== Arabidopsis thaliana TEB (Protein TEEBE) ==

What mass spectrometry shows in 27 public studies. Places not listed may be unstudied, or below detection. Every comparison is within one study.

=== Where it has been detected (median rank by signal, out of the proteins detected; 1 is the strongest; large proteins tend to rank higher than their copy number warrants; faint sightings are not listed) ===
• cultured cells	rank 610 of 3500 (3 studies, 360 to 1900)
• root	rank 850 of 5700 (6 studies, 170 to 1400)
• cell suspension culture	rank 2000 of 4800 (1 study)
• seedling	rank 2600 of 6100 (5 studies, 1700 to 3900)
• whole plant	rank 2700 of 6500 (3 studies, 1900 to 6700)
• seed	rank 4800 of 7800 (1 study)

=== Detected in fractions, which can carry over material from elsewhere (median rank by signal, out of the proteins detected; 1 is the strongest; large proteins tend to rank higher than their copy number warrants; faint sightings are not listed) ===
• root, plasma membrane	rank 670 of 4800 (1 study)
• cell suspension culture, soluble fraction	rank 1600 of 6000 (1 study)

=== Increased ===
• seeds of Arabidopsis thaliana accession Col-0 | imbibed (48 h) vs after-ripened seeds, monosomal fraction | 6.6× (n=3)
• seeds of Arabidopsis thaliana accession Col-0 | imbibed (48 h) vs freshly harvested seeds, polysomal fraction | 9.5× (n=3)
• seedlings of Arabidopsis thaliana Col-0 | 150 mM NaCl for 2 days vs untreated, in Col-0 | 2.4× (n=3)
• Arabidopsis thaliana cell suspension cultures | light-grown vs dark-grown | 4.1× (n=4)

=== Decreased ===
• 3-day-old Arabidopsis thaliana seedlings | bpg2 mutant with heterozygous uS10c deletion vs wild type | 3.2× (n=3)
• 12-day-old Arabidopsis thaliana seedlings | snap33-1 mutant vs wild type | 1.9× (n=3)
• whole Arabidopsis thaliana plants | var1-1 mutant vs wild type, under cold stress at 12 °C | quantified only in WT cold (n=3)
• Arabidopsis thaliana Col-0 plants | carbon starvation vs control with carbon | 1.7× (n=4)
• Arabidopsis thaliana Col-0 plants | nitrogen starvation vs control with nitrogen | 4.5× (n=4)
• Arabidopsis thaliana plants | nitrogen starvation vs control with nitrogen, in atg5 knockout | 6× (n=4)
• Arabidopsis thaliana plants | nitrogen starvation vs control with nitrogen, in atg7 knockout | 5.5× (n=4)
• Arabidopsis thaliana plants | nitrogen starvation vs control with nitrogen, in atg8 nine-gene mutant | 8.1× (n=4)

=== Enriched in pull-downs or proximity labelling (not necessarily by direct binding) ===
• GFP-trap pull-downs from nuclei of Arabidopsis thaliana shoot tissue | CHR4 pull-down vs YFP alone | quantified only in CHR4 bait (n=3)